## Cer 18:0;O2/15:0

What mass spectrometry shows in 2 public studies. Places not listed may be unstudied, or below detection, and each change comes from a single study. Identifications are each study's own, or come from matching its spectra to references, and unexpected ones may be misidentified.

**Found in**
- blood plasma (Homo sapiens)  1 study
- liver (Mus musculus)  1 study
- liver tumor (Mus musculus)  1 study